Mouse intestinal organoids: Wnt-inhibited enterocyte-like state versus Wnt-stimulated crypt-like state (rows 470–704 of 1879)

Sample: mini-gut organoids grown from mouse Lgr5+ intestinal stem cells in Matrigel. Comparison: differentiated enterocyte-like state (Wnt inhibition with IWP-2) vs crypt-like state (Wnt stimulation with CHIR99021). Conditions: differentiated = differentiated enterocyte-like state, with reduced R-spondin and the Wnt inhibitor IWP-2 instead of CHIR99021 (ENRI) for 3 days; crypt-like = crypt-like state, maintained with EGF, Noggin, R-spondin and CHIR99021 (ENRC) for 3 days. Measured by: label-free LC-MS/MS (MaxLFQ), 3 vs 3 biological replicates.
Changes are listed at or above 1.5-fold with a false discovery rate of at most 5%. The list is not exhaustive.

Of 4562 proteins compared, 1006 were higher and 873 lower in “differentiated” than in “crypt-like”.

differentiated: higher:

| Gene name | Name | Fold change |
| --- | --- | --- |
| Rps6ka5 | Ribosomal protein S6 kinase alpha-5 | 4.7x |
| Acaa2 | 3-ketoacyl-CoA thiolase, mitochondrial | 4.6x |
| Vnn1 | Pantetheinase | 4.6x |
| Casp7 | Caspase-7 | 4.6x |
| Gstt1 | Glutathione S-transferase theta-1 | 4.6x |
| Ugt1a7 | UDP-glucuronosyltransferase 1A7 | 4.5x |
| Msra | Mitochondrial peptide methionine sulfoxide reductase | 4.5x |
| Serpinb1a | Leukocyte elastase inhibitor A | 4.5x |
| Nqo1 | NAD(P)H dehydrogenase [quinone] 1 | 4.5x |
| Nlrp6 | NACHT, LRR and PYD domains-containing protein 6 | 4.5x |
| Aldh3a2 | Aldehyde dehydrogenase family 3 member A2 | 4.5x |
| Acox1 | Peroxisomal acyl-coenzyme A oxidase 1 | 4.4x |
| Hdhd3 | Haloacid dehalogenase-like hydrolase domain-containing protein 3 | 4.4x |
| Gna11 | Guanine nucleotide-binding protein subunit alpha-11 | 4.4x |
| Gucy2c | Guanylyl cyclase C | 4.3x |
| Rab4a | Ras-related protein Rab-4A | 4.3x |
| Cndp2 | Cytosolic non-specific dipeptidase | 4.3x |
| Ttc38 | Tetratricopeptide repeat protein 38 | 4.3x |
| Plcd1 | 1-phosphatidylinositol 4,5-bisphosphate phosphodiesterase delta-1 | 4.3x |
| Tmem120a | Transmembrane protein 120A | 4.2x |
| Tom1l2 | TOM1-like protein 2 | 4.2x |
| Ush1c | Harmonin | 4.2x |
| Slc27a4 | Long-chain fatty acid transport protein 4 | 4.2x |
| Eif4a2 | Eukaryotic initiation factor 4A-II | 4.1x |
| Ifi35 | Interferon-induced 35 kDa protein homolog | 4.1x |
| Akr1c13 | Aldo-keto reductase family 1 member C13 | 4.1x |
| Gnpda1 | Glucosamine-6-phosphate deaminase 1 | 4.1x |
| Fth1 | Ferritin heavy chain | 4.1x |
| Acp5 | Tartrate-resistant acid phosphatase type 5 | 4.1x |
| Slc25a15 | Mitochondrial ornithine transporter 1 | 4x |
| Plgrkt | Plasminogen receptor (KT) | 4x |
| Mgst1 | Microsomal glutathione S-transferase 1 | 4x |
| Dpp4 | Dipeptidyl peptidase 4 | 4x |
| Fam234a | Protein FAM234A | 4x |
| Pdcd4 | Programmed cell death protein 4 | 4x |
| Acsl5 | Long-chain-fatty-acid--CoA ligase 5 | 4x |
| Ctdspl/Ctdsp1 | CTD small phosphatase-like protein | 4x |
| Anks4b | Ankyrin repeat and SAM domain-containing protein 4B | 4x |
| Hsd17b13 | 17-beta-hydroxysteroid dehydrogenase 13 | 3.9x |
| Atp2a3 | Sarcoplasmic/endoplasmic reticulum calcium ATPase 3 | 3.9x |
| Aamdc | Mth938 domain-containing protein | 3.9x |
| Chkb | Choline/ethanolamine kinase | 3.9x |
| Ptgr2 | Prostaglandin reductase 2 | 3.9x |
| Nagk | N-acetyl-D-glucosamine kinase | 3.9x |
| Cyb5r3 | NADH-cytochrome b5 reductase 3 | 3.9x |
| Selenos | Selenoprotein S | 3.9x |
| Pank4 | 4'-phosphopantetheine phosphatase | 3.8x |
| Trim31 | E3 ubiquitin-protein ligase TRIM31 | 3.8x |
| Cyb5a | Cytochrome b5 | 3.8x |
| Bpgm | Bisphosphoglycerate mutase | 3.8x |
| Crip1 | Cysteine-rich protein 1 | 3.8x |
| Tmc4 | Voltage-gated chloride channel TMC4 | 3.8x |
| Pttg1ip | Pituitary tumor-transforming gene 1 protein-interacting protein | 3.8x |
| Cldn15 | Claudin-15 | 3.8x |
| Scp2 | Sterol carrier protein 2 | 3.8x |
| Aldh6a1 | Methylmalonate-semialdehyde/malonate-semialdehyde dehydrogenase [acylating], mitochondrial | 3.7x |
| Vdr | Vitamin D3 receptor | 3.7x |
| Lipa | Lysosomal acid lipase/cholesteryl ester hydrolase | 3.7x |
| Kiaa0319l | Dyslexia-associated protein KIAA0319-like protein | 3.7x |
| Soat2 | Sterol O-acyltransferase 2 | 3.7x |
| Sec16b | Protein transport protein Sec16B | 3.7x |
| Aldoc | Fructose-bisphosphate aldolase C | 3.6x |
| Reep6 | Receptor expression-enhancing protein 6 | 3.6x |
| Sec24a | Protein transport protein Sec24A | 3.6x |
| Ahcyl2 | Putative adenosylhomocysteinase 3 | 3.6x |
| Ugp2 | UTP--glucose-1-phosphate uridylyltransferase | 3.6x |
| Acnat1/Acnat2 | Acyl-coenzyme A amino acid N-acyltransferase 1 | 3.6x |
| Tpk1 | Thiamine pyrophosphokinase 1 | 3.6x |
| Tep1 | Telomerase protein component 1 | 3.6x |
| Acy1 | Aminoacylase-1 | 3.6x |
| Agpat2 | 1-acyl-sn-glycerol-3-phosphate acyltransferase beta | 3.6x |
| Gstm2 | Glutathione S-transferase Mu 2 | 3.6x |
| Mical2 | [F-actin]-monooxygenase MICAL2 | 3.6x |
| Ctss | Cathepsin S | 3.6x |
| Qsox1 | Sulfhydryl oxidase 1 | 3.5x |
| Iqgap2 | Ras GTPase-activating-like protein IQGAP2 | 3.5x |
| Ugdh | UDP-glucose 6-dehydrogenase | 3.5x |
| Gsta4 | Glutathione S-transferase A4 | 3.5x |
| Hsd17b11 | Estradiol 17-beta-dehydrogenase 11 | 3.5x |
| Cck | Cholecystokinin | 3.5x |
| Cgref1 | Cell growth regulator with EF hand domain protein 1 | 3.5x |
| Arrb1 | Beta-arrestin-1 | 3.5x |
| Prap1 | Proline-rich acidic protein 1 | 3.5x |
| Abr | Active breakpoint cluster region-related protein | 3.5x |
| Coq8a | Atypical kinase COQ8A, mitochondrial | 3.5x |
| Cyp2c37 | Cytochrome P450 2C37 | 3.5x |
| Ugt1a6 | UDP-glucuronosyltransferase 1A6 | 3.5x |
| Klc4 | Kinesin light chain 4 | 3.5x |
| Tspan15 | Tetraspanin-15 | 3.4x |
| Aldh16a1 | Aldehyde dehydrogenase family 16 member A1 | 3.4x |
| Galt | Galactose-1-phosphate uridylyltransferase | 3.4x |
| Dhrs1 | Dehydrogenase/reductase SDR family member 1 | 3.4x |
| Pycard | Apoptosis-associated speck-like protein containing a CARD | 3.4x |
| Pycr3 | Pyrroline-5-carboxylate reductase 3 | 3.4x |
| Trpm4 | Transient receptor potential cation channel subfamily M member 4 | 3.3x |
| Amacr | Alpha-methylacyl-CoA racemase | 3.3x |
| Acot2 | Acyl-coenzyme A thioesterase 2, mitochondrial | 3.3x |
| Tmbim6 | Bax inhibitor 1 | 3.3x |
| Acadm | Medium-chain specific acyl-CoA dehydrogenase, mitochondrial | 3.3x |
| Decr1 | 2,4-dienoyl-CoA reductase [(3E)-enoyl-CoA-producing], mitochondrial | 3.3x |
| Vmp1 | Vacuole membrane protein 1 | 3.3x |
| Bin1 | Myc box-dependent-interacting protein 1 | 3.3x |
| Yif1a | Protein YIF1A | 3.3x |
| Tbc1d13 | TBC1 domain family member 13 | 3.3x |
| Tmprss2 | Transmembrane protease serine 2 | 3.3x |
| Abcb1a | ATP-dependent translocase ABCB1 | 3.3x |
| Deptor | DEP domain-containing mTOR-interacting protein | 3.3x |
| Galnt6 | Polypeptide N-acetylgalactosaminyltransferase 6 | 3.3x |
| B4galnt1 | Beta-1,4 N-acetylgalactosaminyltransferase 1 | 3.2x |
| Reg4 | Regenerating islet-derived protein 4 | 3.2x |
| Slc7a7 | Y+L amino acid transporter 1 | 3.2x |
| Isoc2a | Isochorismatase domain-containing protein 2A | 3.2x |
| Auh | Methylglutaconyl-CoA hydratase, mitochondrial | 3.2x |
| Isoc1 | Isochorismatase domain-containing protein 1 | 3.2x |
| Agr2 | Anterior gradient protein 2 homolog | 3.2x |
| Acot1 | Acyl-coenzyme A thioesterase 1 | 3.1x |
| Nherf1 | Na(+)/H(+) exchange regulatory cofactor NHE-RF1 | 3.1x |

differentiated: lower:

| Symbol | Protein name | Fold change |
| --- | --- | --- |
| Nxt1/Nxt2 | NTF2-related export protein 1 | 2.8x |
| Srgap2 | SLIT-ROBO Rho GTPase-activating protein 2 | 2.8x |
| Clic4 | Chloride intracellular channel protein 4 | 2.8x |
| Pold2 | DNA polymerase delta subunit 2 | 2.8x |
| Myef2 | Myelin expression factor 2 | 2.8x |
| Defa16/Defa8/Defa7/… | Alpha-defensin 16 | 2.8x |
| Plod3 | Multifunctional procollagen lysine hydroxylase and glycosyltransferase LH3 | 2.8x |
| Heatr3 | HEAT repeat-containing protein 3 | 2.8x |
| Smoc2 | SPARC-related modular calcium-binding protein 2 | 2.7x |
| Cep55 | Centrosomal protein of 55 kDa | 2.7x |
| Chlsn | Cholesin | 2.7x |
| Utp25 | U3 small nucleolar RNA-associated protein 25 homolog | 2.7x |
| Grwd1 | Glutamate-rich WD repeat-containing protein 1 | 2.7x |
| Slc1a5 | Neutral amino acid transporter B(0) | 2.7x |
| Hmga2 | High mobility group protein HMGI-C | 2.7x |
| Pom121 | Nuclear envelope pore membrane protein POM 121 | 2.7x |
| Ass1 | Argininosuccinate synthase | 2.7x |
| Rprd1a | Regulation of nuclear pre-mRNA domain-containing protein 1A | 2.7x |
| Dnmt3a | DNA (cytosine-5)-methyltransferase 3A | 2.7x |
| Kcnq1 | Potassium voltage-gated channel subfamily KQT member 1 | 2.7x |
| Mcm4 | DNA replication licensing factor MCM4 | 2.7x |
| Tmx4 | Thioredoxin-related transmembrane protein 4 | 2.7x |
| Atad2 | ATPase family AAA domain-containing protein 2 | 2.7x |
| Rbmx2 | RNA-binding motif protein, X-linked 2 | 2.7x |
| Eri1 | 3'-5' exoribonuclease 1 | 2.7x |
| Smn1 | Survival motor neuron protein | 2.6x |
| Hmgcr | 3-hydroxy-3-methylglutaryl-coenzyme A reductase | 2.6x |
| Sdhaf2 | Succinate dehydrogenase assembly factor 2, mitochondrial | 2.6x |
| Scd2/Scd3 | Stearoyl-CoA desaturase 2 | 2.6x |
| Utp11 | Probable U3 small nucleolar RNA-associated protein 11 | 2.6x |
| Tsr1 | Pre-rRNA-processing protein TSR1 homolog | 2.6x |
| Xpo5 | Exportin-5 | 2.6x |
| Pes1 | Pescadillo homolog | 2.6x |
| Gtf2i | General transcription factor II-I | 2.6x |
| Mad2l1 | Mitotic spindle assembly checkpoint protein MAD2A | 2.6x |
| Hmgn1 | Non-histone chromosomal protein HMG-14 | 2.6x |
| Hk2 | Hexokinase-2 | 2.6x |
| Mcm6 | DNA replication licensing factor MCM6 | 2.6x |
| Nob1 | RNA-binding protein NOB1 | 2.6x |
| Dimt1 | Dimethyladenosine transferase | 2.6x |
| Nkrf | NF-kappa-B-repressing factor | 2.6x |
| Mcm2 | DNA replication licensing factor MCM2 | 2.6x |
| Mcm3 | DNA replication licensing factor MCM3 | 2.6x |
| Brix1 | Ribosome biogenesis protein BRX1 homolog | 2.6x |
| Pdcd11 | Protein RRP5 homolog | 2.6x |
| Rpap3 | RNA polymerase II-associated protein 3 | 2.6x |
| Ehmt2 | Histone-lysine N-methyltransferase EHMT2 | 2.6x |
| Nsa2 | Ribosome biogenesis protein NSA2 homolog | 2.5x |
| Tbl3 | Transducin beta-like protein 3 | 2.5x |
| Nap1l1 | Nucleosome assembly protein 1-like 1 | 2.5x |
| Ddx56 | Probable ATP-dependent RNA helicase DDX56 | 2.5x |
| Timm17a | Mitochondrial import inner membrane translocase subunit Tim17-A | 2.5x |
| Gtf2e1 | General transcription factor IIE subunit 1 | 2.5x |
| Morf4l2 | Mortality factor 4-like protein 2 | 2.5x |
| Cdk2 | Cyclin-dependent kinase 2 | 2.5x |
| Psip1 | PC4 and SFRS1-interacting protein | 2.5x |
| Arl3 | ADP-ribosylation factor-like protein 3 | 2.5x |
| Atp2c1 | Calcium-transporting ATPase type 2C member 1 | 2.5x |
| Fen1 | Flap endonuclease 1 | 2.5x |
| Ybx3 | Y-box-binding protein 3 | 2.5x |
| Rrp8 | Ribosomal RNA-processing protein 8 | 2.5x |
| Rfc4 | Replication factor C subunit 4 | 2.5x |
| Naa40 | N-alpha-acetyltransferase 40 | 2.5x |
| Ndc1 | Nucleoporin NDC1 | 2.5x |
| Tmsb10 | Thymosin beta-10 | 2.5x |
| Psph | Phosphoserine phosphatase | 2.5x |
| Noc2l | Nucleolar complex protein 2 homolog | 2.5x |
| Nfkb2 | Nuclear factor NF-kappa-B p100 subunit | 2.5x |
| Epb41l2 | Band 4.1-like protein 2 | 2.5x |
| Epb41l5 | Band 4.1-like protein 5 | 2.4x |
| Gemin5 | Gem-associated protein 5 | 2.4x |
| Rfc3 | Replication factor C subunit 3 | 2.4x |
| Rrp1 | Ribosomal RNA processing protein 1 homolog A | 2.4x |
| Sh3bgrl2 | SH3 domain-binding glutamic acid-rich-like protein 2 | 2.4x |
| Fto | Alpha-ketoglutarate-dependent dioxygenase FTO | 2.4x |
| Cdc16 | Cell division cycle protein 16 homolog | 2.4x |
| Pin4 | Peptidyl-prolyl cis-trans isomerase NIMA-interacting 4 | 2.4x |
| Nvl | Nuclear valosin-containing protein-like | 2.4x |
| Mrto4 | mRNA turnover protein 4 homolog | 2.4x |
| Hnrnpa0 | Heterogeneous nuclear ribonucleoprotein A0 | 2.4x |
| Ltv1 | Protein LTV1 homolog | 2.4x |
| Gm2a | Ganglioside GM2 activator | 2.4x |
| Palld | Palladin | 2.4x |
| Tp53bp1 | TP53-binding protein 1 | 2.4x |
| Trim24 | Transcription intermediary factor 1-alpha | 2.4x |
| Mcm5 | DNA replication licensing factor MCM5 | 2.4x |
| Brd8 | Bromodomain-containing protein 8 | 2.4x |
| Irf2bp1 | Interferon regulatory factor 2-binding protein 1 | 2.4x |
| Ubap2 | Ubiquitin-associated protein 2 | 2.4x |
| Pkp4 | Plakophilin-4 | 2.4x |
| Ncapd2 | Condensin complex subunit 1 | 2.4x |
| Itga6 | Integrin alpha-6 | 2.4x |
| Parp2 | Poly [ADP-ribose] polymerase 2 | 2.4x |
| Smc4 | Structural maintenance of chromosomes protein 4 | 2.4x |
| Mcm7 | DNA replication licensing factor MCM7 | 2.4x |
| Rab32 | Ras-related protein Rab-32 | 2.4x |
| Serpinb5 | Serpin B5 | 2.3x |
| Lsg1 | Large subunit GTPase 1 homolog | 2.3x |
| Slc7a1 | High affinity cationic amino acid transporter 1 | 2.3x |
| Fyttd1 | UAP56-interacting factor | 2.3x |
| Anxa8 | Annexin A8 | 2.3x |
| G6pc3 | Glucose-6-phosphatase 3 | 2.3x |
| Osbpl3 | Oxysterol-binding protein-related protein 3 | 2.3x |
| Smc2 | Structural maintenance of chromosomes protein 2 | 2.3x |
| Ddx28 | Probable ATP-dependent RNA helicase DDX28 | 2.3x |
| Trmt2a | tRNA (uracil-5-)-methyltransferase homolog A | 2.3x |
| Rpa1 | Replication protein A 70 kDa DNA-binding subunit | 2.3x |
| Mak16 | Protein MAK16 homolog | 2.3x |
| Wtap | Pre-mRNA-splicing regulator WTAP | 2.3x |
| Bysl | Bystin | 2.3x |
| Emd | Emerin | 2.3x |
| Ints9 | Integrator complex subunit 9 | 2.3x |
| Nop10 | H/ACA ribonucleoprotein complex subunit 3 | 2.3x |
| Wdr74 | WD repeat-containing protein 74 | 2.3x |
| Chd1 | Chromodomain-helicase-DNA-binding protein 1 | 2.3x |
| Hspbp1 | Hsp70-binding protein 1 | 2.3x |
| Rrp12 | RRP12-like protein | 2.3x |
| Ca8 | Carbonic anhydrase-related protein | 2.3x |